**Phosphosite changes in human MIA PaCa-2 pancreatic cancer cells after brief serum stimulation [1-298 of 1492]**

MIA PaCa-2 is a human pancreatic carcinoma cell line. Cells were serum-starved for four hours and then exposed to 10% fetal bovine serum for 10 minutes, or left unstimulated, and lysed directly in boiling SDS buffer. Phosphopeptides were enriched on Ti-IMAC beads and quantified label-free by data-independent acquisition. A short serum pulse probes the immediate kinase signalling response to growth factors.

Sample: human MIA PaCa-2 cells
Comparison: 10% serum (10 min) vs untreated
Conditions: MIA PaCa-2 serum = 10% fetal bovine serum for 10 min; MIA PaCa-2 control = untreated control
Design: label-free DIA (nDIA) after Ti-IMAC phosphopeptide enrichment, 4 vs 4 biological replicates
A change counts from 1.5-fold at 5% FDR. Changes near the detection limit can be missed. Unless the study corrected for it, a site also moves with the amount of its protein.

Of 23502 phosphorylation sites compared, 805 were higher and 687 lower in “MIA PaCa-2 serum” than in “MIA PaCa-2 control”.

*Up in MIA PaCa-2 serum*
Protein TANC2 (TANC2 S1445) [Q9HCD6]: 720x, 4/4 agree; DNA-directed RNA polymerase I subunit RPA34 (POLR1G S126) [O15446]: 540x, 4/4 agree; E3 ubiquitin-protein ligase NEDD4 (NEDD4 Y751) [P46934]: 440x, 4/4 agree; tRNA-specific adenosine deaminase 1 (ADAT1 S227) [Q9BUB4]: 360x, 4/4 agree; Striatin-interacting protein 2 (STRIP2 S318) [Q9ULQ0]: 340x, 4/4 agree; DNA-directed RNA polymerase II subunit RPB1 (POLR2A Y1853) [P24928]: 250x, 4/4 agree; Ubiquitin-associated protein 2-like (UBAP2L S453) [Q14157]: 230x, 4/4 agree; Aldehyde dehydrogenase 1A1 (ALDH1A1 S4) [P00352]: 230x, 4/4 agree; Histone-lysine N-methyltransferase 2C (KMT2C S2935) [Q8NEZ4]: 180x, 4/4 agree; SH3 and PX domain-containing protein 2A (SH3PXD2A S820) [Q5TCZ1]: 170x, 4/4 agree; Coiled-coil domain-containing protein 86 (CCDC86 T42) [Q9H6F5]: 170x, 4/4 agree; KH domain-containing, RNA-binding, signal transduction-associated protein 1 (KHDRBS1 T61) [Q07666]: 150x, 4/4 agree; MICAL-like protein 2 (MICALL2 S247) [Q8IY33]: 150x, 4/4 agree; Heat shock protein HSP 90-beta (HSP90AB1 T446) [P08238]: 140x, 4/4 agree; Mitogen-activated protein kinase 14 (MAPK14 T16) [Q16539]: 140x, 4/4 agree; MICAL-like protein 1 (MICALL1 S470) [Q8N3F8]: 130x, 4/4 agree; Protein MTSS 2 (MTSS2 T539) [Q765P7]: 120x, 4/4 agree; Partitioning defective 3 homolog (PARD3 S692) [Q8TEW0]: 120x, 4/4 agree; Neuroepithelial cell-transforming gene 1 protein (NET1 S539) [Q7Z628]: 120x, 4/4 agree; General transcription factor II-I (GTF2I S831) [P78347]: 110x, 4/4 agree; Transcription factor SPT20 homolog (SUPT20H S492) [Q8NEM7]: 110x, 4/4 agree; Calcineurin-binding protein cabin-1 (CABIN1 T1927) [Q9Y6J0]: 96x, 4/4 agree; Protein Shroom3 (SHROOM3 S799) [Q8TF72]: 87x, 4/4 agree.
Talin rod domain-containing protein 1 (TLNRD1 S15) [Q9H1K6]: 87x, 4/4 agree; Nuclear envelope pore membrane protein POM 121C (POM121C S692) [A8CG34]: 86x, 4/4 agree; Transcription intermediary factor 1-beta (TRIM28 T536) [Q13263]: 86x, 4/4 agree; Serine/threonine-protein phosphatase 4 regulatory subunit 3A (PPP4R3A S771) [Q6IN85]: 84x, 4/4 agree; MAP kinase-activated protein kinase 5 (MAPKAPK5 Y216) [Q8IW41]: 80x, 4/4 agree; Histone deacetylase 4 (HDAC4 Y346) [P56524]: 80x, 4/4 agree; Unconventional myosin-VI (MYO6 S267) [Q9UM54]: 78x, 4/4 agree; Protein polybromo-1 (PBRM1 S353) [Q86U86]: 76x, 4/4 agree; Disks large-associated protein 5 (DLGAP5 Y341) [Q15398]: 71x, 4/4 agree; Occludin (OCLN Y315) [Q16625]: 67x, 4/4 agree; Pleckstrin homology-like domain family B member 2 (PHLDB2 S563) [Q86SQ0]: 64x, 4/4 agree; TBC1 domain family member 9B (TBC1D9B S995) [Q66K14]: 64x, 4/4 agree; HEAT repeat-containing protein 1 (HEATR1 S1195) [Q9H583]: 63x, 4/4 agree; Glycine--tRNA ligase (GARS1 S54) [P41250]: 62x, 4/4 agree; Rab5 GDP/GTP exchange factor (RABGEF1 S386) [Q9UJ41]: 61x, 4/4 agree; NHS-like protein 3 (NHSL3 Y982) [Q9P206]: 60x, 4/4 agree; Phospholipid phosphatase-related protein type 3 (PLPPR3 T394) [Q6T4P5]: 59x, 4/4 agree; Serine/arginine repetitive matrix protein 1 (SRRM1 T778) [Q8IYB3]: 59x, 4/4 agree; E3 ubiquitin-protein ligase MGRN1 (MGRN1 S106) [O60291]: 59x, 4/4 agree; Ribosomal protein S6 kinase delta-1 (RPS6KC1 T284) [Q96S38]: 58x, 4/4 agree; Sex comb on midleg-like protein 2 (SCML2 T581) [Q9UQR0]: 57x, 4/4 agree; Trinucleotide repeat-containing gene 18 protein (TNRC18 S1878) [O15417]: 56x, 4/4 agree; Wings apart-like protein homolog (WAPL S130) [Q7Z5K2]: 55x, 4/4 agree.
Pleckstrin homology-like domain family B member 2 (PHLDB2 T548) [Q86SQ0]: 55x, 4/4 agree; Synergin gamma (SYNRG S467) [Q9UMZ2]: 54x, 4/4 agree; GATOR1 complex protein DEPDC5 (DEPDC5 Y836) [O75140]: 53x, 4/4 agree; Spermatogenesis-associated protein 13 (SPATA13 S638) [Q96N96]: 52x, 4/4 agree; CREB-regulated transcription coactivator 2 (CRTC2 S464) [Q53ET0]: 52x, 4/4 agree; Peptidyl-prolyl cis-trans isomerase H (PPIH S6) [O43447]: 51x, 4/4 agree; Roquin-1 (RC3H1 S772) [Q5TC82]: 50x, 4/4 agree; Protein transport protein Sec16A (SEC16A S2291) [O15027]: 50x, 4/4 agree; Aspartate--tRNA ligase, cytoplasmic (DARS1 T220) [P14868]: 49x, 4/4 agree; Sex comb on midleg-like protein 2 (SCML2 S582) [Q9UQR0]: 49x, 4/4 agree; Zinc finger and BTB domain-containing protein 40 (ZBTB40 S223) [Q9NUA8]: 48x, 4/4 agree; Remodeling and spacing factor 1 (RSF1 T628) [Q96T23]: 48x, 4/4 agree; Arf-GAP with Rho-GAP domain, ANK repeat and PH domain-containing protein 1 (ARAP1 S70) [Q96P48]: 47x, 4/4 agree; Casein kinase I isoform epsilon (CSNK1E S343) [P49674]: 45x, 4/4 agree; Exosome complex exonuclease RRP44 (DIS3 S634) [Q9Y2L1]: 44x, 4/4 agree; Cdc42 effector protein 1 (CDC42EP1 S143) [Q00587]: 40x, 4/4 agree; BCL-6 corepressor-like protein 1 (BCORL1 S116) [Q5H9F3]: 39x, 4/4 agree; HMG box-containing protein 1 (HBP1 S380) [O60381]: 38x, 4/4 agree; Extended synaptotagmin-2 (ESYT2 S688) [A0FGR8]: 37x, 4/4 agree; Protein spire homolog 1 (SPIRE1 S508) [Q08AE8]: 37x, 4/4 agree; Nucleosome-remodeling factor subunit BPTF (BPTF S1827) [Q12830]: 36x, 4/4 agree; Bcl-2-associated transcription factor 1 (BCLAF1 S414) [Q9NYF8]: 35x, 4/4 agree; Mediator of RNA polymerase II transcription subunit 14 (MED14 S995) [O60244]: 35x, 4/4 agree.
AP-2 complex subunit alpha-1 (AP2A1 S518) [O95782]: 35x, 4/4 agree; Zinc finger C3H1 domain-containing protein (ZFC3H1 S809) [O60293]: 34x, 4/4 agree; UPF0688 protein C1orf174 (C1orf174 S217) [Q8IYL3]: 33x, 4/4 agree; Leucine zipper protein 1 (LUZP1 S820) [Q86V48]: 33x, 4/4 agree; Small ribosomal subunit protein eS6 (RPS6 S244) [P62753]: 33x, 4/4 agree; Zinc finger FYVE domain-containing protein 26 (ZFYVE26 S1275) [Q68DK2]: 32x, 4/4 agree; Serine/threonine-protein kinase MRCK alpha (CDC42BPA S1613) [Q5VT25]: 32x, 4/4 agree; Zinc finger protein 40 (HIVEP1 T690) [P15822]: 32x, 4/4 agree; Sp110 nuclear body protein (SP110 S177) [Q9HB58]: 32x, 4/4 agree; E3 ubiquitin-protein ligase PPP1R11 (PPP1R11 T108) [O60927]: 31x, 4/4 agree; Serine/threonine-protein kinase MRCK alpha (CDC42BPA S1654) [Q5VT25]: 31x, 4/4 agree; Matrin-3 (MATR3 S748) [P43243]: 30x, 4/4 agree; Protein DOP1B (DOP1B T2267) [Q9Y3R5]: 29x, 4/4 agree; Serine/threonine-protein phosphatase PGAM5, mitochondrial (PGAM5 S87) [Q96HS1]: 29x, 4/4 agree; Drebrin (DBN1 T335) [Q16643]: 29x, 4/4 agree; Protein PRRC2A (PRRC2A Y834) [P48634]: 29x, 4/4 agree; DNA-directed RNA polymerase II subunit RPB3 (POLR2C S257) [P19387]: 29x, 4/4 agree; Membrane-associated guanylate kinase, WW and PDZ domain-containing protein 1 (MAGI1 S214) [Q96QZ7]: 28x, 4/4 agree; Tumor necrosis factor receptor superfamily member 3 (LTBR T415) [P36941]: 28x, 4/4 agree; DNA-directed RNA polymerase II subunit RPB1 (POLR2A T1885) [P24928]: 28x, 4/4 agree; Hepatoma-derived growth factor (HDGF S206) [P51858]: 26x, 4/4 agree; Golgi reassembly-stacking protein 1 (GORASP1 T237) [Q9BQQ3]: 26x, 4/4 agree; Rho GTPase-activating protein 23 (ARHGAP23 S351) [Q9P227]: 26x, 4/4 agree.
Stathmin (STMN1 S28) [P16949]: 26x, 4/4 agree; Mitotic checkpoint serine/threonine-protein kinase BUB1 beta (BUB1B T1042) [O60566]: 24x, 4/4 agree; Calcium-binding and coiled-coil domain-containing protein 2 (CALCOCO2 S388) [Q13137]: 24x, 4/4 agree; RING finger protein 11 (RNF11 Y40) [Q9Y3C5]: 24x, 4/4 agree; Transcription factor SOX-8 (SOX8 S327) [P57073]: 23x, 4/4 agree; Palmitoyltransferase ZDHHC5 (ZDHHC5 S395) [Q9C0B5]: 23x, 4/4 agree; RAC-alpha serine/threonine-protein kinase (AKT1 S473) [P31749]: 22x, 4/4 agree; Ral guanine nucleotide dissociation stimulator-like 2 (RGL2 S578) [O15211]: 22x, 4/4 agree; INO80 complex subunit B (INO80B S127) [Q9C086]: 22x, 4/4 agree; RNA-binding protein MEX3B (MEX3B S63) [Q6ZN04]: 22x, 4/4 agree; Inhibitor of Bruton tyrosine kinase (IBTK T1181) [Q9P2D0]: 22x, 4/4 agree; Chromatin assembly factor 1 subunit B (CHAF1B T485) [Q13112]: 21x, 4/4 agree; Microtubule cross-linking factor 1 (MTCL1 S1387) [Q9Y4B5]: 21x, 4/4 agree; Actin filament-associated protein 1 (AFAP1 T546) [Q8N556]: 21x, 4/4 agree; Ankyrin-2 (ANK2 T3651) [Q01484]: 21x, 4/4 agree; Actin filament-associated protein 1 (AFAP1 S283) [Q8N556]: 20x, 4/4 agree; U4/U6.U5 tri-snRNP-associated protein 1 (SART1 S388) [O43290]: 20x, 4/4 agree; Selenide, water dikinase 2 (SEPHS2 S33) [Q99611]: 19x, 4/4 agree; Nucleoporin NUP35 (NUP35 S25) [Q8NFH5]: 19x, 4/4 agree; RNA-binding E3 ubiquitin-protein ligase MEX3C (MEX3C S320) [Q5U5Q3]: 18x, 4/4 agree; Alpha-1-syntrophin (SNTA1 S101) [Q13424]: 18x, 4/4 agree; AT-rich interactive domain-containing protein 3B (ARID3B Y338) [Q8IVW6]: 18x, 4/4 agree; Protein phosphatase 1 regulatory subunit 12A (PPP1R12A S903) [O14974]: 18x, 4/4 agree.
Dihydropyrimidinase-related protein 2 (DPYSL2 S540) [Q16555]: 18x, 4/4 agree; RAC-beta serine/threonine-protein kinase (AKT2 S474) [P31751]: 18x, 4/4 agree; Myelin-associated neurite-outgrowth inhibitor (FAM168B Y188) [A1KXE4]: 17x, 4/4 agree; Microtubule-associated protein 2 (MAP2 S821) [P11137]: 17x, 4/4 agree; CD44 antigen (CD44 S697) [P16070]: 17x, 4/4 agree; Sodium/hydrogen exchanger 7 (SLC9A7 S693) [Q96T83]: 17x, 4/4 agree; Sphingosine kinase 2 (SPHK2 T404) [Q9NRA0]: 17x, 4/4 agree; Tetratricopeptide repeat protein 7B (TTC7B S651) [Q86TV6]: 17x, 4/4 agree; EF-hand calcium-binding domain-containing protein 14 (EFCAB14 S17) [O75071]: 16x, 4/4 agree; Ankyrin repeat domain-containing protein 50 (ANKRD50 S1135) [Q9ULJ7]: 16x, 4/4 agree; Arf-GAP domain and FG repeat-containing protein 1 (AGFG1 S367) [P52594]: 16x, 4/4 agree; Synaptojanin-1 (SYNJ1 S1080) [O43426]: 16x, 4/4 agree; Succinyl-CoA:3-ketoacid coenzyme A transferase 1, mitochondrial (OXCT1 S294) [P55809]: 16x, 4/4 agree; Serine/threonine-protein kinase A-Raf (ARAF T455) [P10398]: 16x, 4/4 agree; Ubiquitin carboxyl-terminal hydrolase 10 (USP10 Y364) [Q14694]: 15x, 4/4 agree; Vacuolar fusion protein MON1 homolog A (MON1A S108) [Q86VX9]: 15x, 4/4 agree; IQ domain-containing protein E (IQCE S300) [Q6IPM2]: 14x, 4/4 agree; Poly [ADP-ribose] polymerase 1 (PARP1 S179) [P09874]: 14x, 4/4 agree; Serine/threonine-protein kinase MARK2 (MARK2 S380) [Q7KZI7]: 13x, 4/4 agree; SCAN domain-containing protein 1 (SCAND1 S52) [P57086]: 12x, 4/4 agree; Phosphoinositide 3-kinase regulatory subunit 4 (PIK3R4 S894) [Q99570]: 12x, 4/4 agree; Putative GTP-binding protein 6 (GTPBP6 T429) [O43824]: 12x, 4/4 agree; Protein Wiz (WIZ S1309) [O95785]: 12x, 4/4 agree.
Protein kinase C and casein kinase substrate in neurons protein 3 (PACSIN3 T347) [Q9UKS6]: 12x, 4/4 agree; Bromodomain-containing protein 8 (BRD8 S590) [Q9H0E9]: 12x, 4/4 agree; ADP-ribosylation factor-binding protein GGA2 (GGA2 S327) [Q9UJY4]: 12x, 4/4 agree; Lysosomal-trafficking regulator (LYST S2627) [Q99698]: 12x, 4/4 agree; Nuclear factor 1 X-type (NFIX Y383) [Q14938]: 11x, 4/4 agree; La-related protein 1B (LARP1B T452) [Q659C4]: 11x, 4/4 agree; Insulin-like growth factor 2 mRNA-binding protein 2 (IGF2BP2 T309) [Q9Y6M1]: 11x, 4/4 agree; Junction-mediating and -regulatory protein (JMY S888) [Q8N9B5]: 11x, 4/4 agree; Signal transducer and activator of transcription 5B (STAT5B S127) [P51692]: 11x, 4/4 agree; Kinase non-catalytic C-lobe domain-containing protein 1 (KNDC1 S313) [Q76NI1]: 11x, 4/4 agree; Transmembrane protein 94 (TMEM94 S454) [Q12767]: 11x, 4/4 agree.

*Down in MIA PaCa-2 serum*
Glyceraldehyde-3-phosphate dehydrogenase (GAPDH T211) [P04406]: 1800x, 4/4 agree; Choline/ethanolamine transporter FLVCR1 (FLVCR1 S536) [Q9Y5Y0]: 740x, 4/4 agree; Tensin-3 (TNS3 S1115) [Q68CZ2]: 520x, 4/4 agree; Protein FAM117B (FAM117B S106) [Q6P1L5]: 500x, 4/4 agree; Probable fibrosin-1 (FBRS S448) [Q9HAH7]: 480x, 4/4 agree; Ankyrin repeat domain-containing protein 17 (ANKRD17 S2042) [O75179]: 470x, 4/4 agree; Pleckstrin homology-like domain family B member 2 (PHLDB2 S203) [Q86SQ0]: 390x, 4/4 agree; Ran GTPase-activating protein 1 (RANGAP1 S442) [P46060]: 390x, 4/4 agree; Mitogen-activated protein kinase kinase kinase 7 (MAP3K7 S455) [O43318]: 370x, 4/4 agree; Nuclear pore complex protein Nup214 (NUP214 S430) [P35658]: 330x, 4/4 agree; TNFAIP3-interacting protein 1 (TNIP1 T431) [Q15025]: 300x, 4/4 agree; Arf-GAP domain and FG repeat-containing protein 1 (AGFG1 T177) [P52594]: 280x, 4/4 agree; Dihydropyrimidinase-related protein 2 (DPYSL2 T514) [Q16555]: 280x, 4/4 agree; Oxysterol-binding protein-related protein 9 (OSBPL9 S329) [Q96SU4]: 280x, 4/4 agree; Transcriptional regulator ATRX (ATRX S594) [P46100]: 260x, 4/4 agree; Serine/threonine-protein kinase WNK2 (WNK2 S49) [Q9Y3S1]: 260x, 4/4 agree; Tensin-3 (TNS3 S363) [Q68CZ2]: 240x, 4/4 agree; RAF proto-oncogene serine/threonine-protein kinase (RAF1 T234) [P04049]: 220x, 4/4 agree; Leucine-rich repeat and calponin homology domain-containing protein 4 (LRCH4 S279) [O75427]: 210x, 4/4 agree; SRSF protein kinase 2 (SRPK2 T498) [P78362]: 210x, 4/4 agree; Serine/threonine-protein kinase MRCK beta (CDC42BPB S1686) [Q9Y5S2]: 210x, 4/4 agree; Ubiquitin-associated protein 2-like (UBAP2L S477) [Q14157]: 190x, 4/4 agree; Unconventional myosin-XVIIIa (MYO18A S1068) [Q92614]: 170x, 4/4 agree.
Cyanocobalamin reductase / alkylcobalamin dealkylase (MMACHC S244) [Q9Y4U1]: 160x, 4/4 agree; PHD finger protein 23 (PHF23 S150) [Q9BUL5]: 160x, 4/4 agree; Regulator of G-protein signaling 12 (RGS12 S850) [O14924]: 150x, 4/4 agree; Coiled-coil domain-containing protein 85C (CCDC85C S179) [A6NKD9]: 150x, 4/4 agree; Rap guanine nucleotide exchange factor 1 (RAPGEF1 S253) [Q13905]: 140x, 4/4 agree; STE20-like serine/threonine-protein kinase (SLK S348) [Q9H2G2]: 130x, 4/4 agree; Ataxin-2 (ATXN2 S597) [Q99700]: 130x, 4/4 agree; Structure-specific endonuclease subunit SLX4 (SLX4 S960) [Q8IY92]: 130x, 4/4 agree; Pleckstrin homology domain-containing family O member 2 (PLEKHO2 S217) [Q8TD55]: 130x, 4/4 agree; Testis-expressed protein 2 (TEX2 T262) [Q8IWB9]: 120x, 4/4 agree; Nucleolin (NCL S496) [P19338]: 120x, 4/4 agree; Protein furry homolog-like (FRYL T482) [O94915]: 120x, 4/4 agree; Zinc finger CCCH domain-containing protein 7B (ZC3H7B S217) [Q9UGR2]: 110x, 4/4 agree; Death-inducer obliterator 1 (DIDO1 S523) [Q9BTC0]: 110x, 4/4 agree; MAP/microtubule affinity-regulating kinase 4 (MARK4 S543) [Q96L34]: 110x, 4/4 agree; WD repeat-containing protein 47 (WDR47 S296) [O94967]: 110x, 4/4 agree; Small ribosomal subunit protein eS7 (RPS7 S119) [P62081]: 100x, 4/4 agree; Protein turtle homolog B (IGSF9B S1215) [Q9UPX0]: 98x, 4/4 agree; PAN2-PAN3 deadenylation complex subunit PAN3 (PAN3 S354) [Q58A45]: 97x, 4/4 agree; Prelamin-A/C (LMNA S395) [P02545]: 96x, 4/4 agree; Protein phosphatase 1 regulatory subunit 12A (PPP1R12A S509) [O14974]: 96x, 4/4 agree; TNFAIP3-interacting protein 1 (TNIP1 S77) [Q15025]: 94x, 4/4 agree; Transcription factor HIVEP3 (HIVEP3 S2354) [Q5T1R4]: 92x, 4/4 agree.
Microtubule-associated serine/threonine-protein kinase 3 (MAST3 S134) [O60307]: 91x, 4/4 agree; Forkhead box protein M1 (FOXM1 T611) [Q08050]: 90x, 4/4 agree; Regulation of nuclear pre-mRNA domain-containing protein 2 (RPRD2 T763) [Q5VT52]: 88x, 4/4 agree; Signal-induced proliferation-associated 1-like protein 1 (SIPA1L1 S162) [O43166]: 83x, 4/4 agree; Cell division cycle 5-like protein (CDC5L T430) [Q99459]: 82x, 4/4 agree; Plakophilin-3 (PKP3 T159) [Q9Y446]: 79x, 4/4 agree; Vimentin (VIM S26) [P08670]: 79x, 4/4 agree; Centromere protein F (CENPF S3083) [P49454]: 78x, 4/4 agree; Protein transport protein Sec16A (SEC16A S587) [O15027]: 78x, 4/4 agree; BTB/POZ domain-containing protein 7 (BTBD7 T997) [Q9P203]: 77x, 4/4 agree; Cdc42 effector protein 1 (CDC42EP1 S183) [Q00587]: 74x, 4/4 agree; E3 ubiquitin/ISG15 ligase TRIM25 (TRIM25 S100) [Q14258]: 69x, 4/4 agree; E3 ubiquitin-protein ligase HECTD1 (HECTD1 S1487) [Q9ULT8]: 66x, 4/4 agree; Pyruvate kinase PKM (PKM S406) [P14618]: 66x, 4/4 agree; Homeobox protein cut-like 1 (CUX1 S1237) [P39880]: 65x, 4/4 agree; LIM domain only protein 7 (LMO7 S1207) [Q8WWI1]: 64x, 4/4 agree; [F-actin]-monooxygenase MICAL3 (MICAL3 S1458) [Q7RTP6]: 64x, 4/4 agree; PDZ and LIM domain protein 5 (PDLIM5 S115) [Q96HC4]: 63x, 4/4 agree; TP53-binding protein 1 (TP53BP1 T1648) [Q12888]: 61x, 4/4 agree; Neuroblast differentiation-associated protein AHNAK (AHNAK S4520) [Q09666]: 60x, 4/4 agree; Erbin (ERBIN T1116) [Q96RT1]: 58x, 4/4 agree; Ral GTPase-activating protein subunit alpha-1 (RALGAPA1 S1000) [Q6GYQ0]: 58x, 4/4 agree; Zinc finger protein 593 (ZNF593 T134) [O00488]: 57x, 4/4 agree.
Histone-lysine N-methyltransferase, H3 lysine-36 specific (NSD1 S935) [Q96L73]: 57x, 4/4 agree; Ran GTPase-activating protein 1 (RANGAP1 S428) [P46060]: 56x, 4/4 agree; Ran-binding protein 10 (RANBP10 S69) [Q6VN20]: 55x, 4/4 agree; Syntaxin-binding protein 5 (STXBP5 S902) [Q5T5C0]: 54x, 4/4 agree; WD repeat-containing protein 48 (WDR48 S335) [Q8TAF3]: 53x, 4/4 agree; Ankyrin repeat and IBR domain-containing protein 1 (ANKIB1 T890) [Q9P2G1]: 53x, 4/4 agree; Phosphofurin acidic cluster sorting protein 1 (PACS1 S495) [Q6VY07]: 51x, 4/4 agree; Arf-GAP with SH3 domain, ANK repeat and PH domain-containing protein 2 (ASAP2 S770) [O43150]: 51x, 4/4 agree; Sorting nexin-14 (SNX14 T191) [Q9Y5W7]: 50x, 4/4 agree; SH3 and PX domain-containing protein 2A (SH3PXD2A S800) [Q5TCZ1]: 49x, 4/4 agree; Filamin-B (FLNB S2481) [O75369]: 49x, 4/4 agree; Protein FAM171A1 (FAM171A1 T448) [Q5VUB5]: 49x, 4/4 agree; BCAS3 microtubule associated cell migration factor (BCAS3 T825) [Q9H6U6]: 47x, 4/4 agree; Treacle protein (TCOF1 S475) [Q13428]: 47x, 4/4 agree; Roquin-1 (RC3H1 S462) [Q5TC82]: 46x, 4/4 agree; E3 ubiquitin-protein ligase RNF31 (RNF31 T265) [Q96EP0]: 46x, 4/4 agree; Actin-binding LIM protein 1 (ABLIM1 T351) [O14639]: 45x, 4/4 agree; Testis-expressed protein 2 (TEX2 S222) [Q8IWB9]: 45x, 4/4 agree; Afadin (AFDN S1318) [P55196]: 44x, 4/4 agree; tRNA-dihydrouridine(47) synthase [NAD(P)(+)]-like (DUS3L T240) [Q96G46]: 43x, 4/4 agree; CDC42 small effector protein 2 (CDC42SE2 S27) [Q9NRR3]: 43x, 4/4 agree; Chromodomain-helicase-DNA-binding protein 3 (CHD3 S1549) [Q12873]: 42x, 4/4 agree; A-kinase anchor protein 8 (AKAP8 S685) [O43823]: 41x, 4/4 agree.
Nuclear receptor corepressor 1 (NCOR1 T2396) [O75376]: 41x, 4/4 agree; Kinesin-like protein KIF1C (KIF1C T1083) [O43896]: 41x, 4/4 agree; C-Jun-amino-terminal kinase-interacting protein 4 (SPAG9 S314) [O60271]: 40x, 4/4 agree; Echinoderm microtubule-associated protein-like 4 (EML4 S980) [Q9HC35]: 40x, 4/4 agree; LIM domain and actin-binding protein 1 (LIMA1 S601) [Q9UHB6]: 39x, 4/4 agree; MAP7 domain-containing protein 3 (MAP7D3 S530) [Q8IWC1]: 38x, 4/4 agree; Ankyrin repeat domain-containing protein 50 (ANKRD50 S1400) [Q9ULJ7]: 38x, 4/4 agree; Protein FAM193A (FAM193A S293) [P78312]: 36x, 4/4 agree; Lysine-specific demethylase 3B (KDM3B S647) [Q7LBC6]: 36x, 4/4 agree; Anaphase-promoting complex subunit 1 (ANAPC1 T520) [Q9H1A4]: 36x, 4/4 agree; A-kinase anchor protein 13 (AKAP13 S1733) [Q12802]: 35x, 4/4 agree; TANK-binding kinase 1-binding protein 1 (TBKBP1 S184) [A7MCY6]: 34x, 4/4 agree; RAD51-associated protein 1 (RAD51AP1 S294) [Q96B01]: 34x, 4/4 agree; Microtubule-associated protein 4 (MAP4 S439) [P27816]: 34x, 4/4 agree; Vesicle-associated membrane protein 5 (VAMP5 S49) [O95183]: 34x, 4/4 agree; C-myc promoter-binding protein (DENND4A S731) [Q7Z401]: 33x, 4/4 agree; E1A-binding protein p400 (EP400 T3152) [Q96L91]: 32x, 4/4 agree; Serine/arginine repetitive matrix protein 2 (SRRM2 S1994) [Q9UQ35]: 32x, 4/4 agree; Amphoterin-induced protein 1 (AMIGO1 T469) [Q86WK6]: 32x, 4/4 agree; WD repeat-containing protein 13 (WDR13 S113) [Q9H1Z4]: 32x, 4/4 agree; Mitogen-activated protein kinase-binding protein 1 (MAPKBP1 S484) [O60336]: 32x, 4/4 agree; AT-rich interactive domain-containing protein 4A (ARID4A S676) [P29374]: 32x, 4/4 agree; Protein FAM171A1 (FAM171A1 T514) [Q5VUB5]: 32x, 4/4 agree.
Sphingosine kinase 2 (SPHK2 S487) [Q9NRA0]: 31x, 4/4 agree; Eukaryotic translation initiation factor 2-alpha kinase 1 (EIF2AK1 S258) [Q9BQI3]: 31x, 4/4 agree; Transcription factor E2F8 (E2F8 S358) [A0AVK6]: 30x, 4/4 agree; Centrosomal protein of 120 kDa (CEP120 S380) [Q8N960]: 30x, 4/4 agree; Rho GTPase-activating protein SYDE1 (SYDE1 T222) [Q6ZW31]: 30x, 4/4 agree; Calcium/calmodulin-dependent protein kinase type II subunit gamma (CAMK2G T382) [Q13555]: 30x, 4/4 agree; Proepiregulin (EREG S161) [O14944]: 30x, 4/4 agree; Proline-rich protein 14 (PRR14 S304) [Q9BWN1]: 30x, 4/4 agree; Phospholipid phosphatase-related protein type 3 (PLPPR3 S322) [Q6T4P5]: 30x, 4/4 agree; Hepatocyte growth factor-regulated tyrosine kinase substrate (HGS S246) [O14964]: 29x, 4/4 agree; Double-stranded RNA-binding protein Staufen homolog 2 (STAU2 S486) [Q9NUL3]: 29x, 4/4 agree; EF-hand calcium-binding domain-containing protein 7 (EFCAB7 S200) [A8K855]: 29x, 4/4 agree; Rab9 effector protein with kelch motifs (RABEPK S133) [Q7Z6M1]: 29x, 4/4 agree; Atlastin-2 (ATL2 Y43) [Q8NHH9]: 29x, 4/4 agree; Pre-mRNA 3'-end-processing factor FIP1 (FIP1L1 S500) [Q6UN15]: 29x, 4/4 agree; YEATS domain-containing protein 2 (YEATS2 S1043) [Q9ULM3]: 28x, 4/4 agree; Lysine-specific demethylase 2A (KDM2A S731) [Q9Y2K7]: 28x, 4/4 agree; Protein transport protein Sec61 subunit alpha isoform 1 (SEC61A1 S408) [P61619]: 28x, 4/4 agree; Nucleoporin NUP35 (NUP35 S15) [Q8NFH5]: 28x, 4/4 agree; Protein phosphatase Slingshot homolog 3 (SSH3 S70) [Q8TE77]: 27x, 4/4 agree; Enoyl-CoA delta isomerase 2 (ECI2 S126) [O75521]: 27x, 4/4 agree; Centrosomal protein of 120 kDa (CEP120 S384) [Q8N960]: 27x, 4/4 agree; Coatomer subunit epsilon (COPE S13) [O14579]: 26x, 4/4 agree.
Nuclear pore complex protein Nup98-Nup96 (NUP98 Y1470) [P52948]: 26x, 4/4 agree; Mechanosensitive cation channel TMEM63A (TMEM63A S735) [O94886]: 26x, 4/4 agree; WD repeat-containing protein 20 (WDR20 S465) [Q8TBZ3]: 26x, 4/4 agree; Torsin-1A-interacting protein 1 (TOR1AIP1 Y200) [Q5JTV8]: 26x, 4/4 agree; Homeobox and leucine zipper protein Homez (HOMEZ T142) [Q8IX15]: 26x, 4/4 agree; Cyclin-dependent kinase 16 (CDK16 S155) [Q00536]: 25x, 4/4 agree; PEST proteolytic signal-containing nuclear protein (PCNP S147) [Q8WW12]: 25x, 4/4 agree; Zinc finger and BTB domain-containing protein 49 (ZBTB49 S180) [Q6ZSB9]: 25x, 4/4 agree; Zinc finger and BTB domain-containing protein 5 (ZBTB5 S371) [O15062]: 24x, 4/4 agree; Bridge-like lipid transfer protein family member 3B (BLTP3B T420) [A0JNW5]: 24x, 4/4 agree; Phosphatidylinositide phosphatase SAC2 (INPP5F S830) [Q9Y2H2]: 24x, 4/4 agree.

Several tyrosine sites rise with serum, among them NEDD4 Y751, POLR2A Y1853 and MAPKAPK5 Y216; MAPK14 T16 also rises and RAF1 T234 falls. The largest folds come from sites detected in essentially one condition only, so their magnitude reflects the detection limit and not a true ratio.